== MYH2 (Myosin-2) in Homo sapiens [Q9UKX2] ==

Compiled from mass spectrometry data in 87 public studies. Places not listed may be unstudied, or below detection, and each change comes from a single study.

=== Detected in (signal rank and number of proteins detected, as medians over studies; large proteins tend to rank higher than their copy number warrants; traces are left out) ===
- muscle-tendon tissue [#2 of 3000 (1 study)]
- type 2 skeletal muscle fibers [#3 of 1900 (1 study)]
- skeletal muscle [#8 of 2100 (17 studies, middle half 4 to 18)]
- skeletal muscle fibers [#11 of 2200 (7 studies, 3 to 30)]
- soleus muscle [#19 of 4700 (2 studies, 16 to 22)]
- skeletal muscle interstitial fluid [#19 of 380 (1 study)]
- type 1 skeletal muscle fibers [#65 of 1900 (1 study)]
- appendix [#74 of 2000 (1 study)]
- sural nerve [#63 of 920 (1 study)]
- anus [#150 of 2600 (1 study)]
- oral squamous cell carcinoma [#220 of 4600 (1 study)]
- left atrial appendage [#150 of 2200 (1 study)]
- articular cartilage [#250 of 3800 (2 studies, 220 to 270)]
- oral squamous cell carcinoma tissue [#200 of 1700 (1 study)]
- thyroid [#370 of 2200 (1 study)]
- left ventricle myocardium [#350 of 1800 (2 studies, 280 to 420)]
- metastatic pancreatic ductal adenocarcinoma tumor [#790 of 7000 (1 study)]
- nucleus pulposus [#340 of 830 (1 study)]
- stool microbiome (microbial community with Homo sapiens) [#320 of 720 (1 study)]
- Huh7 xenograft tumor (Homo sapiens with Mus musculus) [#800 of 4400 (1 study)]
- mitral valve [#340 of 780 (1 study)]
- stool [#240 of 370 (1 study)]
- feces (microbial community with Homo sapiens) [#540 of 1600 (2 studies, 87 to 980)]
- skull bone marrow [#950 of 4300 (1 study)]
- lung microvascular endothelial cells [#1100 of 4600 (1 study)]
- head and neck squamous cell carcinoma tumor [#1600 of 9200 (1 study)]
- NP/inner annulus fibrosus [#580 of 990 (1 study)]
- inner annulus fibrosus [#600 of 970 (1 study)]
- adipose tissue mast cells [#1100 of 3000 (1 study)]
- heart [#1400 of 4300 (2 studies, 470 to 2300)]
- skull [#1400 of 4200 (2 studies, 1100 to 1700)]
- spleen [#1200 of 3200 (1 study)]
- outer annulus fibrosus [#850 of 1500 (1 study)]
- lymph node [#1000 of 2000 (1 study)]
- CD8+ T cells [#1100 of 2100 (1 study)]
- choroid plexus organoids [#1800 of 6300 (1 study)]
- lymph node perfusate [#930 of 1500 (1 study)]
- thyroid gland [#1600 of 4000 (1 study)]
- vertebra bone marrow [#1900 of 5400 (1 study)]
- urine [#1200 of 2300 (1 study)]
- meninges [#1400 of 3100 (1 study)]
- melanoma [#2200 of 7300 (1 study)]
- interventricular septum [#1900 of 5400 (1 study)]
- stratum corneum [#1600 of 3500 (1 study)]
- naive B cells [#1200 of 1800 (1 study)]
- pelvis bone marrow [#2100 of 5500 (1 study)]
- myotubes [#1700 of 3700 (2 studies, 490 to 3000)]
- vertebra [#2200 of 5700 (1 study)]
- pelvis [#2200 of 5400 (1 study)]
- hCMEC/D3 cells [#1700 of 3200 (1 study)]
- heart left ventricle [#2300 of 5500 (3 studies, 180 to 4500)]
- BT-549 cells [#2200 of 4800 (1 study)]
- liver [#2600 of 5400 (4 studies, 180 to 4100)]
- pleura [#2600 of 5500 (1 study)]
- pancreatic stroma [#2600 of 5300 (1 study)]
- exocrine pancreas parenchyma [#3000 of 5900 (1 study)]
- left ventricle [#3000 of 5800 (2 studies, 1100 to 4900)]
- neuroepithelial stem cells [#2200 of 3200 (1 study)]
- differentiated neurons [#2200 of 3200 (1 study)]
- Ewing sarcoma xenograft tumors (Homo sapiens with Mus musculus) [#3400 of 5600 (1 study)]
- hepatic stellate cells [#3800 of 6400 (1 study)]
- hepatocytes [#3500 of 5100 (1 study)]
- kidney tubulointerstitium [#4100 of 6800 (1 study)]

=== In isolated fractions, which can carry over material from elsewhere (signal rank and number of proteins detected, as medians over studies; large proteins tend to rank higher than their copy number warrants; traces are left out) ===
- skeletal muscle, mitochondria-enriched fraction [#1 of 1100 (1 study)]
- prefrontal cortex, small extracellular vesicles [#69 of 440 (1 study)]
- angular gyrus, sarkosyl-insoluble fraction [#710 of 4000 (1 study)]
- A549 cells, late endosomes (Homo sapiens with Influenza A virus) [#1000 of 7200 (1 study)]

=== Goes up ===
- human A673 Ewing sarcoma cells with doxycycline-inducible EWSR1-FLI1 shRNA | doxycycline-induced EWSR1-FLI1 knockdown vs untreated | 2.4x (n=3)
- immortalized human KM155C25 skeletal muscle satellite cells | differentiation day 2 (48 h) vs proliferating myoblasts (day -1) | 2.3x (n=3)
- immortalized human KM155C25 skeletal muscle satellite cells | differentiation day 3 (72 h) vs proliferating myoblasts (day -1) | 8.1x (n=3)
- immortalized human KM155C25 skeletal muscle satellite cells | differentiation day 4 (96 h) vs proliferating myoblasts (day -1) | 15x (n=3)
- primary human myotubes differentiated in culture from skeletal muscle myoblasts in serum-free medium | IGF1 supplementation vs none, day 3 of differentiation | 1.8x (n=4)
- primary human myotubes differentiated in culture from skeletal muscle myoblasts in serum-free medium | IGF1 supplementation vs none, day 5 of differentiation | 1.6x (n=4)
- primary human myotubes differentiated in culture from skeletal muscle myoblasts in serum-free medium | day 10 vs day 1 of differentiation, without IGF1 | 7.6x (n=4)
- primary human myotubes differentiated in culture from skeletal muscle myoblasts in serum-free medium | day 10 vs day 1 of differentiation, with IGF1 | 7.5x (n=4)

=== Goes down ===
- human neocortex-derived neuroepithelial stem cell cultures | 90 days of differentiation vs undifferentiated stem cells | 3x (n=3)

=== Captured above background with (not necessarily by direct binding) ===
- anti-IGF2BP3 or control IgG immunoprecipitates from human HCT116 cells | anti-IGF2BP3 pull-down vs control IgG, DMSO vehicle | quantified only in IGF2BP3 DMSO (n=3)
- anti-IGF2BP3 or control IgG immunoprecipitates from human HCT116 cells | anti-IGF2BP3 pull-down vs control IgG, tunicamycin | quantified only in IGF2BP3 tunicamycin (n=3)
- anti-TBC1D4 immunoprecipitates from human skeletal muscle | anti-TBC1D4 pull-down (basal) vs control IgG | 5x (n=4)
- anti-TBC1D4 immunoprecipitates from human skeletal muscle | anti-TBC1D4 pull-down (insulin-stimulated) vs control IgG | 6.1x (n=4)

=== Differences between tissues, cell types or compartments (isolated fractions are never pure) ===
- Homo sapiens A549 cells | late vs early endosomes, infected without amphotericin B | 2.6x higher (n=3)
- Homo sapiens | monocytes vs CD8+ T cells | 3.2x lower (n=4)
- Homo sapiens skeletal muscle | type II vs type I fibers, before training | 78x higher (n=12)
- Homo sapiens skeletal muscle | type II vs type I fibers, before training | 42x higher (n=12)
- Homo sapiens skeletal muscle fibers | fast-twitch vs slow-twitch fibers, before training | 22x higher (n=5)
- Homo sapiens | type 2 vs type 1 fibres, before training | 31x higher (n=4)